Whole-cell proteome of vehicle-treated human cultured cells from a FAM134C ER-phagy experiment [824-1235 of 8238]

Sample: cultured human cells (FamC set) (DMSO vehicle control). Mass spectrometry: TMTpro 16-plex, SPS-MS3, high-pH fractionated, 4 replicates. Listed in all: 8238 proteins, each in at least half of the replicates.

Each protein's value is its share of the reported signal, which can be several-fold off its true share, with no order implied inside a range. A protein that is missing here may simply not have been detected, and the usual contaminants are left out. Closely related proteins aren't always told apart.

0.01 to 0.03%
Protein AATF (AATF) [Q9NY61]
Actin-binding LIM protein 1 (ABLIM1) [O14639]
Complex I assembly factor ACAD9, mitochondrial (ACAD9) [Q9H845]
Acyl-coenzyme A thioesterase 9, mitochondrial (ACOT9) [Q9Y305]
Fatty acid CoA ligase Acsl3 (ACSL3) [O95573]
Long-chain-fatty-acid--CoA ligase 4 (ACSL4) [O60488]
Actin, alpha skeletal muscle (ACTA1) [P68133]
Alpha-centractin (ACTR1A) [P61163]
Actin-related protein 3 (ACTR3) [P61158]
Adenylosuccinate lyase (ADSL) [P30566]
ATPase family gene 2 protein homolog A (AFG2A) [Q8NB90]
Aminoacyl tRNA synthase complex-interacting multifunctional protein 1 (AIMP1) [Q12904]
Aldehyde dehydrogenase X, mitochondrial (ALDH1B1) [P30837]
Aldehyde dehydrogenase, mitochondrial (ALDH2) [P05091]
4-trimethylaminobutyraldehyde dehydrogenase (ALDH9A1) [P49189]
THO complex subunit 4 (ALYREF) [Q86V81]
AMP deaminase 2 (AMPD2) [Q01433]
Acidic leucine-rich nuclear phosphoprotein 32 family member A (ANP32A) [P39687]
AP-1 complex subunit beta-1 (AP1B1) [Q10567]
AP-1 complex subunit mu-1 (AP1M1) [Q9BXS5]
AP-2 complex subunit mu (AP2M1) [Q96CW1]
Brefeldin A-inhibited guanine nucleotide-exchange protein 2 (ARFGEF2) [Q9Y6D5]
Rho GTPase-activating protein 29 (ARHGAP29) [Q52LW3]
Rho GDP-dissociation inhibitor 1 (ARHGDIA) [P52565]
AT-rich interactive domain-containing protein 1A (ARID1A) [O14497]
Actin-related protein 2/3 complex subunit 2 (ARPC2) [O15144]
Aspartyl/asparaginyl beta-hydroxylase (ASPH) [Q12797]
Atlastin-3 (ATL3) [Q6DD88]
Sodium/potassium-transporting ATPase subunit beta-1 (ATP1B1) [P05026]
Plasma membrane calcium-transporting ATPase 4 (ATP2B4) [P23634]
ATP synthase peripheral stalk subunit b, mitochondrial (ATP5PB) [P24539]
ATP synthase peripheral stalk subunit d, mitochondrial (ATP5PD) [O75947]
V-type proton ATPase catalytic subunit A (ATP6V1A) [P38606]
V-type proton ATPase subunit B, brain isoform (ATP6V1B2) [P21281]
V-type proton ATPase subunit C 1 (ATP6V1C1) [P21283]
Serine/threonine-protein kinase ATR (ATR) [Q13535]
BAG family molecular chaperone regulator 3 (BAG3) [O95817]
BAR/IMD domain-containing adapter protein 2-like 1 (BAIAP2L1) [Q9UHR4]
RecQ-like DNA helicase BLM (BLM) [P54132]
TATA-binding protein-associated factor 172 (BTAF1) [O14981]
Transcription factor BTF3 (BTF3) [P20290]
Mitotic checkpoint serine/threonine-protein kinase BUB1 beta (BUB1B) [O60566]
Calretinin (CALB2) [P22676]
Calumenin (CALU) [O43852]
Calpain-1 catalytic subunit (CAPN1) [P07384]
Calpain-2 catalytic subunit (CAPN2) [P17655]
Catalase (CAT) [P04040]
Caveolae-associated protein 1 (CAVIN1) [Q6NZI2]
Chromobox protein homolog 3 (CBX3) [Q13185]
Coiled-coil domain-containing protein 124 (CCDC124) [Q96CT7]
PAT complex subunit CCDC47 (CCDC47) [Q96A33]
G2/mitotic-specific cyclin-B1 (CCNB1) [P14635]
CD2-associated protein (CD2AP) [Q9Y5K6]
Cell division cycle protein 27 homolog (CDC27) [P30260]
Hsp90 co-chaperone Cdc37 (CDC37) [Q16543]
Cell division cycle-associated protein 2 (CDCA2) [Q69YH5]
Cyclin-dependent kinase 11B (CDK11B) [P21127]
Cingulin (CGN) [Q9P2M7]
Chromosome alignment-maintaining phosphoprotein 1 (CHAMP1) [Q96JM3]
Chromodomain-helicase-DNA-binding protein 1 (CHD1) [O14646]
Chromodomain-helicase-DNA-binding protein 1-like (CHD1L) [Q86WJ1]
Protein CIP2A (CIP2A) [Q8TCG1]
CLIP-associating protein 2 (CLASP2) [O75122]
Chloride intracellular channel protein 1 (CLIC1) [O00299]
Calponin-2 (CNN2) [Q99439]
Calponin-3 (CNN3) [Q15417]
2',3'-cyclic-nucleotide 3'-phosphodiesterase (CNP) [P09543]
Collagen alpha-1(XII) chain (COL12A1) [Q99715]
Copine-3 (CPNE3) [O75131]
Cleavage and polyadenylation specificity factor subunit 2 (CPSF2) [Q9P2I0]
Cleavage and polyadenylation specificity factor subunit 6 (CPSF6) [Q16630]
CREB-binding protein (CREBBP) [Q92793]
Crooked neck-like protein 1 (CRNKL1) [Q9BZJ0]
Casein kinase II subunit alpha' (CSNK2A2) [P19784]
Chondroitin sulfate proteoglycan 4 (CSPG4) [Q6UVK1]
Cleavage stimulation factor subunit 2 tau variant (CSTF2T) [Q9H0L4]
Cleavage stimulation factor subunit 3 (CSTF3) [Q12996]
RNA polymerase-associated protein CTR9 homolog (CTR9) [Q6PD62]
Cathepsin D (CTSD) [P07339]
Src substrate cortactin (CTTN) [Q14247]
Cullin-4A (CUL4A) [Q13619]
Homeobox protein cut-like 1 (CUX1) [P39880]
NADH-cytochrome b5 reductase 3 (CYB5R3) [P00387]
DDB1- and CUL4-associated factor 1 (DCAF1) [Q9Y4B6]
DDB1- and CUL4-associated factor 13 (DCAF13) [Q9NV06]
Dynactin subunit 2 (DCTN2) [Q13561]
Probable ATP-dependent RNA helicase DDX20 (DDX20) [Q9UHI6]
ATP-dependent RNA helicase DDX51 (DDX51) [Q8N8A6]
ATP-dependent RNA helicase DDX54 (DDX54) [Q8TDD1]
Dehydrogenase/reductase SDR family member 2, mitochondrial (DHRS2) [Q13268]
Pre-mRNA-splicing factor ATP-dependent RNA helicase DHX16 (DHX16) [O60231]
Probable ATP-dependent RNA helicase DHX37 (DHX37) [Q8IY37]
Pre-mRNA-splicing factor ATP-dependent RNA helicase PRP16 (DHX38) [Q92620]
ATP-dependent RNA helicase DHX8 (DHX8) [Q14562]
Protein diaphanous homolog 3 (DIAPH3) [Q9NSV4]
DnaJ homolog subfamily A member 2 (DNAJA2) [O60884]
DnaJ homolog subfamily C member 8 (DNAJC8) [O75937]
Dynamin-1 (DNM1) [Q05193]
Deoxynucleotidyltransferase terminal-interacting protein 2 (DNTTIP2) [Q5QJE6]
Developmentally-regulated GTP-binding protein 1 (DRG1) [Q9Y295]
Desmoglein-2 (DSG2) [Q14126]
Cytoplasmic dynein 1 light intermediate chain 1 (DYNC1LI1) [Q9Y6G9]
Probable rRNA-processing protein EBP2 (EBNA1BP2) [Q99848]
Enoyl-CoA hydratase, mitochondrial (ECHS1) [P30084]
Enhancer of mRNA-decapping protein 4 (EDC4) [Q6P2E9]
Interferon-induced, double-stranded RNA-activated protein kinase (EIF2AK2) [P19525]
Translation initiation factor eIF2B subunit gamma (EIF2B3) [Q9NR50]
Eukaryotic translation initiation factor 2D (EIF2D) [P41214]
Eukaryotic translation initiation factor 2 subunit 3 (EIF2S3) [P41091]
Eukaryotic translation initiation factor 3 subunit J (EIF3J) [O75822]
Eukaryotic translation initiation factor 3 subunit M (EIF3M) [Q7L2H7]
Zinc phosphodiesterase ELAC protein 2 (ELAC2) [Q9BQ52]
Elongator complex protein 1 (ELP1) [O95163]
ER membrane protein complex subunit 1 (EMC1) [Q8N766]
Echinoderm microtubule-associated protein-like 4 (EML4) [Q9HC35]
Protein enabled homolog (ENAH) [Q8N8S7]
Epidermal growth factor receptor substrate 15 (EPS15) [P42566]
DNA excision repair protein ERCC-6-like (ERCC6L) [Q2NKX8]
Erlin-1 (ERLIN1) [O75477]
ERO1-like protein alpha (ERO1A) [Q96HE7]
Eukaryotic peptide chain release factor subunit 1 (ETF1) [P62495]
Constitutive coactivator of PPAR-gamma-like protein 1 (FAM120A) [Q9NZB2]
Squalene synthase (FDFT1) [P37268]
NADPH:adrenodoxin oxidoreductase, mitochondrial (FDXR) [P22570]
Flap endonuclease 1 (FEN1) [P39748]
FH1/FH2 domain-containing protein 1 (FHOD1) [Q9Y613]
Peptidyl-prolyl cis-trans isomerase FKBP10 (FKBP10) [Q96AY3]
Flotillin-1 (FLOT1) [O75955]
Formin-like protein 1 (FMNL1) [O95466]
Fibronectin type-III domain-containing protein 3A (FNDC3A) [Q9Y2H6]
Far upstream element-binding protein 3 (FUBP3) [Q96I24]
RNA-binding protein FUS (FUS) [P35637]
GTPase-activating protein and VPS9 domain-containing protein 1 (GAPVD1) [Q14C86]
Rab GDP dissociation inhibitor alpha (GDI1) [P31150]
Glutaredoxin-3 (GLRX3) [O76003]
Glutaminase kidney isoform, mitochondrial (GLS) [O94925]
Glutamate dehydrogenase 1, mitochondrial (GLUD1) [P00367]
Guanine nucleotide-binding protein G(i) subunit alpha-2 (GNAI2) [P04899]
Nucleolar GTP-binding protein 2 (GNL2) [Q13823]
Guanine nucleotide-binding protein-like 3-like protein (GNL3L) [Q9NVN8]
Golgin subfamily A member 2 (GOLGA2) [Q08379]
Golgin subfamily A member 3 (GOLGA3) [Q08378]
Aspartate aminotransferase, cytoplasmic (GOT1) [P17174]
G patch domain-containing protein 4 (GPATCH4) [Q5T3I0]
G patch domain-containing protein 8 (GPATCH8) [Q9UKJ3]
Gephyrin (GPHN) [Q9NQX3]
GrpE protein homolog 1, mitochondrial (GRPEL1) [Q9HAV7]
Glutathione S-transferase omega-1 (GSTO1) [P78417]
Glutathione S-transferase P (GSTP1) [P09211]
General transcription factor 3C polypeptide 4 (GTF3C4) [Q9UKN8]
GTP-binding protein 10 (GTPBP10) [A4D1E9]
Histone acetyltransferase type B catalytic subunit (HAT1) [O14929]
Histone deacetylase 2 (HDAC2) [Q92769]
Hepatoma-derived growth factor-related protein 2 (HDGFL2) [Q7Z4V5]
Huntingtin-interacting protein 1 (HIP1) [O00291]
Helicase-like transcription factor (HLTF) [Q14527]
High mobility group protein HMG-I/HMG-Y (HMGA1) [P17096]
High mobility group protein B1 (HMGB1) [P09429]
Heterogeneous nuclear ribonucleoprotein A/B (HNRNPAB) [Q99729]
Heterochromatin protein 1-binding protein 3 (HP1BP3) [Q5SSJ5]
3-hydroxyacyl-CoA dehydrogenase type-2 (HSD17B10) [Q99714]
Hydroxysteroid dehydrogenase-like protein 2 (HSDL2) [Q6YN16]
Huntingtin (HTT) [P42858]
Isocitrate dehydrogenase [NAD] subunit beta, mitochondrial (IDH3B) [O43837]
Inner centromere protein (INCENP) [Q9NQS7]
Integrator complex subunit 1 (INTS1) [Q8N201]
Integrator complex subunit 13 (INTS13) [Q9NVM9]
Importin-9 (IPO9) [Q96P70]
Integrin alpha-3 (ITGA3) [P26006]
Integrin alpha-6 (ITGA6) [P23229]
Lysine-specific histone demethylase 1A (KDM1A) [O60341]
Lysine-specific demethylase 3B (KDM3B) [Q7LBC6]
Kinesin-like protein KIF14 (KIF14) [Q15058]
Kinesin-like protein KIF15 (KIF15) [Q9NS87]
Kinesin-like protein KIF2A (KIF2A) [O00139]
Kinesin light chain 1 (KLC1) [Q07866]
Laminin subunit beta-1 (LAMB1) [P07942]
Laminin subunit beta-3 (LAMB3) [Q13751]
Laminin subunit gamma-1 (LAMC1) [P11047]
Ribosomal biogenesis protein LAS1L (LAS1L) [Q9Y4W2]
LIM and SH3 domain protein 1 (LASP1) [Q14847]
DNA ligase 1 (LIG1) [P18858]
DNA ligase 3 (LIG3) [P49916]
Leucine-rich repeat-containing protein 40 (LRRC40) [Q9H9A6]
Leucine-rich repeat flightless-interacting protein 1 (LRRFIP1) [Q32MZ4]
Putative RNA-binding protein Luc7-like 2 (LUC7L2) [Q9Y383]
Mitotic spindle assembly checkpoint protein MAD1 (MAD1L1) [Q9Y6D9]
Melanoma-associated antigen 4 (MAGEA4) [P43358]
Melanoma-associated antigen B2 (MAGEB2) [O15479]
Alpha-mannosidase 2 (MAN2A1) [Q16706]
MAP7 domain-containing protein 1 (MAP7D1) [Q3KQU3]
S-adenosylmethionine synthase isoform type-2 (MAT2A) [P31153]
Cell surface glycoprotein MUC18 (MCAM) [P43121]
NAD-dependent malic enzyme, mitochondrial (ME2) [P23368]
Mitotic deacetylase-associated SANT domain protein (MIDEAS) [Q6PJG2]
Mitochondrial intermediate peptidase (MIPEP) [Q99797]
Mis18-binding protein 1 (MIS18BP1) [Q6P0N0]
Double-strand break repair protein MRE11 (MRE11) [P49959]
Large ribosomal subunit protein mL39 (MRPL39) [Q9NYK5]
Small ribosomal subunit protein mS22 (MRPS22) [P82650]
Small ribosomal subunit protein uS9m (MRPS9) [P82933]
Myelin expression factor 2 (MYEF2) [Q9P2K5]
Myosin light polypeptide 6 (MYL6) [P60660]
Unconventional myosin-Id (MYO1D) [O94832]
N-alpha-acetyltransferase 25, NatB auxiliary subunit (NAA25) [Q14CX7]
N-alpha-acetyltransferase 35, NatC auxiliary subunit (NAA35) [Q5VZE5]
Nicotinamide phosphoribosyltransferase (NAMPT) [P43490]
Gamma-soluble NSF attachment protein (NAPG) [Q99747]
Asparagine--tRNA ligase, cytoplasmic (NARS1) [O43776]
Condensin complex subunit 2 (NCAPH) [Q15003]
Nuclear cap-binding protein subunit 1 (NCBP1) [Q09161]
NADH dehydrogenase [ubiquinone] 1 alpha subcomplex subunit 9, mitochondrial (NDUFA9) [Q16795]
Ribosome quality control complex subunit NEMF (NEMF) [O60524]
Nexilin (NEXN) [Q0ZGT2]
Nuclear factor NF-kappa-B p100 subunit (NFKB2) [Q00653]
Protein Niban 2 (NIBAN2) [Q96TA1]
MKI67 FHA domain-interacting nucleolar phosphoprotein (NIFK) [Q9BYG3]
Nucleoside diphosphate kinase A (NME1) [P15531]
Nucleolar complex protein 2 homolog (NOC2L) [Q9Y3T9]
Nucleolar protein 6 (NOL6) [Q9H6R4]
Nucleolar protein 8 (NOL8) [Q76FK4]
Nucleolar protein 14 (NOP14) [P78316]
Neurogenic locus notch homolog protein 2 (NOTCH2) [Q04721]
Nuclear protein localization protein 4 homolog (NPLOC4) [Q8TAT6]
Histone-lysine N-methyltransferase NSD2 (NSD2) [O96028]
NSFL1 cofactor p47 (NSFL1C) [Q9UNZ2]
Kinetochore protein Nuf2 (NUF2) [Q9BZD4]
FMR1-interacting protein NUFIP2 (NUFIP2) [Q7Z417]
Nuclear pore complex protein Nup50 (NUP50) [Q9UKX7]
Nucleoporin p54 (NUP54) [Q7Z3B4]
Nuclear pore complex protein Nup88 (NUP88) [Q99567]
Obg-like ATPase 1 (OLA1) [Q9NTK5]
Succinyl-CoA:3-ketoacid coenzyme A transferase 1, mitochondrial (OXCT1) [P55809]
Prolyl 4-hydroxylase subunit alpha-1 (P4HA1) [P13674]
Protein kinase C and casein kinase substrate in neurons protein 2 (PACSIN2) [Q9UNF0]
Palladin (PALLD) [Q8WX93]
PALM2-AKAP2 fusion protein (PALM2AKAP2) [Q9Y2D5]
Bifunctional 3'-phosphoadenosine 5'-phosphosulfate synthase 2 (PAPSS2) [O95340]
Parkinson disease protein 7 (PARK7) [Q99497]
Poly(A)-specific ribonuclease PARN (PARN) [O95453]
Protein mono-ADP-ribosyltransferase PARP14 (PARP14) [Q460N5]
Protein mono-ADP-ribosyltransferase PARP4 (PARP4) [Q9UKK3]
Pyruvate carboxylase, mitochondrial (PC) [P11498]
PCI domain-containing protein 2 (PCID2) [Q5JVF3]
Pericentriolar material 1 protein (PCM1) [Q15154]
28 kDa heat- and acid-stable phosphoprotein (PDAP1) [Q13442]
Pyruvate dehydrogenase E1 component subunit alpha, somatic form, mitochondrial (PDHA1) [P08559]
Pyruvate dehydrogenase E1 component subunit beta, mitochondrial (PDHB) [P11177]
ATP-dependent 6-phosphofructokinase, liver type (PFKL) [P17858]
Phosphatidylinositol 4-kinase alpha (PI4KA) [P42356]
Plakophilin-2 (PKP2) [Q99959]
Pleckstrin homology domain-containing family A member 5 (PLEKHA5) [Q9HAU0]
Mitochondrial-processing peptidase subunit alpha (PMPCA) [Q10713]
DNA polymerase delta catalytic subunit (POLD1) [P28340]
Polymerase delta-interacting protein 3 (POLDIP3) [Q9BY77]
DNA-directed RNA polymerase I subunit RPA2 (POLR1B) [Q9H9Y6]
DNA-directed RNA polymerase III subunit RPC1 (POLR3A) [O14802]
Ribonucleases P/MRP protein subunit POP1 (POP1) [Q99575]
Protein phosphatase methylesterase 1 (PPME1) [Q9Y570]
Serine/threonine-protein phosphatase PP1-alpha catalytic subunit (PPP1CA) [P62136]
Serine/threonine-protein phosphatase 1 regulatory subunit 10 (PPP1R10) [Q96QC0]
Neurabin-2 (PPP1R9B) [Q96SB3]
Peptidylprolyl isomerase domain and WD repeat-containing protein 1 (PPWD1) [Q96BP3]
Prolyl endopeptidase (PREP) [P48147]
DNA primase small subunit (PRIM1) [P49642]
5'-AMP-activated protein kinase subunit gamma-1 (PRKAG1) [P54619]
cAMP-dependent protein kinase type II-alpha regulatory subunit (PRKAR2A) [P13861]
Protein kinase C alpha type (PRKCA) [P17252]
U4/U6 small nuclear ribonucleoprotein Prp3 (PRPF3) [O43395]
U4/U6 small nuclear ribonucleoprotein Prp31 (PRPF31) [Q8WWY3]
Protein PRRC2B (PRRC2B) [Q5JSZ5]
Proteasome subunit alpha type-7 (PSMA7) [O14818]
26S proteasome non-ATPase regulatory subunit 14 (PSMD14) [O00487]
26S proteasome non-ATPase regulatory subunit 6 (PSMD6) [Q15008]
Proteasome activator complex subunit 1 (PSME1) [Q06323]
Proteasome activator complex subunit 3 (PSME3) [P61289]
Paraspeckle component 1 (PSPC1) [Q8WXF1]
Small ribosomal subunit protein mS39 (PTCD3) [Q96EY7]
Prostaglandin E synthase 2 (PTGES2) [Q9H7Z7]
Focal adhesion kinase 1 (PTK2) [Q05397]
Tyrosine-protein phosphatase non-receptor type 23 (PTPN23) [Q9H3S7]
Pumilio homolog 1 (PUM1) [Q14671]
Pseudouridylate synthase 7 homolog (PUS7) [Q96PZ0]
Rab3 GTPase-activating protein catalytic subunit (RAB3GAP1) [Q15042]
Rab3 GTPase-activating protein non-catalytic subunit (RAB3GAP2) [Q9H2M9]
Ras-related protein Rab-7a (RAB7A) [P51149]
RNA-binding protein Raly (RALY) [Q9UKM9]
Ran-binding protein 6 (RANBP6) [O60518]
Ras-related protein Rap-1b (RAP1B) [P61224]
Rap1 GTPase-GDP dissociation stimulator 1 (RAP1GDS1) [P52306]
Retinoblastoma-binding protein 5 (RBBP5) [Q15291]
E3 ubiquitin-protein ligase RBBP6 (RBBP6) [Q7Z6E9]
RNA-binding protein 12 (RBM12) [Q9NTZ6]
RNA-binding protein 12B (RBM12B) [Q8IXT5]
Pre-mRNA-splicing factor RBM22 (RBM22) [Q9NW64]
RNA-binding protein 26 (RBM26) [Q5T8P6]
RNA-binding protein 27 (RBM27) [Q9P2N5]
RNA-binding protein 39 (RBM39) [Q14498]
Regulator of chromosome condensation (RCC1) [P18754]
Replication factor C subunit 4 (RFC4) [P35249]
Replication factor C subunit 5 (RFC5) [P40937]
Transforming protein RhoA (RHOA) [P61586]
E3 ubiquitin-protein ligase BRE1B (RNF40) [O75150]
Replication protein A 70 kDa DNA-binding subunit (RPA1) [P27694]
RNA polymerase II-associated protein 3 (RPAP3) [Q9H6T3]
Large ribosomal subunit protein uL11 (RPL12) [P30050]
Large ribosomal subunit protein eL14 (RPL14) [P50914]
Large ribosomal subunit protein eL20 (RPL18A) [Q02543]
Large ribosomal subunit protein eL30 (RPL30) [P62888]
Large ribosomal subunit protein eL31 (RPL31) [P62899]
Large ribosomal subunit protein eL32 (RPL32) [P62910]
Large ribosomal subunit protein uL2 (RPL8) [P62917]
Large ribosomal subunit protein uL6 (RPL9) [P32969]
Small ribosomal subunit protein uS17 (RPS11) [P62280]
Small ribosomal subunit protein uS9 (RPS16) [P62249]
Small ribosomal subunit protein uS13 (RPS18) [P62269]
Small ribosomal subunit protein uS7 (RPS5) [P46782]
Small ribosomal subunit protein eS7 (RPS7) [P62081]
Small ribosomal subunit protein uS2 (RPSA) [P08865]
Ribosomal RNA processing protein 1 homolog A (RRP1) [P56182]
Ribosome biogenesis regulatory protein homolog (RRS1) [Q15050]
Remodeling and spacing factor 1 (RSF1) [Q96T23]
Reticulon-4 (RTN4) [Q9NQC3]
SUMO-activating enzyme subunit 1 (SAE1) [Q9UBE0]
Serine--tRNA ligase, cytoplasmic (SARS1) [P49591]
Spliceosome associated factor 3, U4/U6 recycling protein (SART3) [Q15020]
Ribosome maturation protein SBDS (SBDS) [Q9Y3A5]
Protein strawberry notch homolog 1 (SBNO1) [A3KN83]
Protein SCAF11 (SCAF11) [Q99590]
Sterol carrier protein 2 (SCP2) [P22307]
Protein SDA1 homolog (SDAD1) [Q9NVU7]
Succinate dehydrogenase [ubiquinone] flavoprotein subunit, mitochondrial (SDHA) [P31040]
Protein transport protein Sec23A (SEC23A) [Q15436]
Translocation protein SEC63 homolog (SEC63) [Q9UGP8]
Septin-11 (SEPTIN11) [Q9NVA2]
Septin-2 (SEPTIN2) [Q15019]
Serpin H1 (SERPINH1) [P50454]
Probable helicase senataxin (SETX) [Q7Z333]
Splicing factor 1 (SF1) [Q15637]
Splicing factor 3A subunit 3 (SF3A3) [Q12874]
Sideroflexin-1 (SFXN1) [Q9H9B4]
Endophilin-A2 (SH3GL1) [Q99961]
SH3 and PX domain-containing protein 2B (SH3PXD2B) [A1X283]
Superkiller complex protein 3 (SKIC3) [Q6PGP7]
Solute carrier family 12 member 2 (SLC12A2) [P55011]
Mitochondrial adenyl nucleotide antiporter SLC25A24 (SLC25A24) [Q6NUK1]
SWI/SNF-related matrix-associated actin-dependent regulator of chromatin subfamily A containing DEAD/H box 1 (SMARCAD1) [Q9H4L7]
Serine/threonine-protein kinase SMG1 (SMG1) [Q96Q15]
Nonsense-mediated mRNA decay factor SMG8 (SMG8) [Q8ND04]
Spermine synthase (SMS) [P52788]
WD40 repeat-containing protein SMU1 (SMU1) [Q2TAY7]
Sorting nexin-1 (SNX1) [Q13596]
Sorting nexin-2 (SNX2) [O60749]
Sorbitol dehydrogenase (SORD) [Q00796]
SPATS2-like protein (SPATS2L) [Q9NUQ6]
Cytospin-A (SPECC1L) [Q69YQ0]
Signal recognition particle receptor subunit beta (SRPRB) [Q9Y5M8]
Serine/arginine-rich splicing factor 4 (SRSF4) [Q08170]
Succinate--CoA ligase [ADP-forming] subunit beta, mitochondrial (SUCLA2) [Q9P2R7]
Succinate--CoA ligase [ADP/GDP-forming] subunit alpha, mitochondrial (SUCLG1) [P53597]
Protein SGT1 homolog (SUGT1) [Q9Y2Z0]
Surfeit locus protein 6 (SURF6) [O75683]
Supervillin (SVIL) [O95425]
Serine/threonine-protein kinase TAO1 (TAOK1) [Q7L7X3]
Protein TASOR 2 (TASOR2) [Q5VWN6]
Tubulin-specific chaperone E (TBCE) [Q15813]
FAST kinase domain-containing protein 4 (TBRG4) [Q969Z0]
Teneurin-3 (TENM3) [Q9P273]
Transcription factor A, mitochondrial (TFAM) [Q00059]
tRNA (32-2'-O)-methyltransferase regulator THADA (THADA) [Q6YHU6]
THO complex subunit 1 (THOC1) [Q96FV9]
Triokinase/FMN cyclase (TKFC) [Q3LXA3]
TATA element modulatory factor (TMF1) [P82094]
Tropomodulin-3 (TMOD3) [Q9NYL9]
Lamina-associated polypeptide 2, isoform alpha (TMPO) [P42166]
Tropomyosin alpha-4 chain (TPM4) [P67936]
Translin-associated protein X (TSNAX) [Q99598]
Pre-rRNA-processing protein TSR1 homolog (TSR1) [Q2NL82]
Transcription termination factor 2 (TTF2) [Q9UNY4]
Ubiquitin conjugation factor E4 B (UBE4B) [O95155]
Ubiquitin recognition factor in ER-associated degradation protein 1 (UFD1) [Q92890]
E3 UFM1-protein ligase 1 (UFL1) [O94874]
UDP-glucose 6-dehydrogenase (UGDH) [O60701]
Protein unc-13 homolog D (UNC13D) [Q70J99]
Regulator of nonsense transcripts 2 (UPF2) [Q9HAU5]
Cytochrome b-c1 complex subunit 1, mitochondrial (UQCRC1) [P31930]
Cytochrome b-c1 complex subunit 2, mitochondrial (UQCRC2) [P22695]
Unhealthy ribosome biogenesis protein 2 homolog (URB2) [Q14146]
Ubiquitin carboxyl-terminal hydrolase 15 (USP15) [Q9Y4E8]
Ubiquitin carboxyl-terminal hydrolase 24 (USP24) [Q9UPU5]
Ubiquitin carboxyl-terminal hydrolase 47 (USP47) [Q96K76]
U3 small nucleolar RNA-associated protein 6 homolog (UTP6) [Q9NYH9]
Vacuolar protein sorting-associated protein 35 (VPS35) [Q96QK1]
Vacuolar protein sorting-associated protein 4B (VPS4B) [O75351]
Tryptophan--tRNA ligase, cytoplasmic (WARS1) [P23381]
WASH complex subunit 5 (WASHC5) [Q12768]
pre-mRNA 3' end processing protein WDR33 (WDR33) [Q9C0J8]
WD repeat-containing protein 36 (WDR36) [Q8NI36]
Serine/threonine-protein kinase WNK1 (WNK1) [Q9H4A3]
Exportin-T (XPOT) [O43592]
Y-box-binding protein 3 (YBX3) [P16989]
ATP-dependent zinc metalloprotease YME1L1 (YME1L1) [Q96TA2]
YTH domain-containing family protein 3 (YTHDF3) [Q7Z739]
14-3-3 protein eta (YWHAH) [Q04917]
Zinc finger CCCH domain-containing protein 13 (ZC3H13) [Q5T200]
Zinc finger CCCH domain-containing protein 14 (ZC3H14) [Q6PJT7]
Zinc finger CCCH domain-containing protein 15 (ZC3H15) [Q8WU90]
Zinc finger CCCH domain-containing protein 18 (ZC3H18) [Q86VM9]
CAAX prenyl protease 1 homolog (ZMPSTE24) [O75844]
Zinc finger MYM-type protein 4 (ZMYM4) [Q5VZL5]
Zinc finger protein 185 (ZNF185) [O15231]
Zinc finger protein 516 (ZNF516) [Q92618]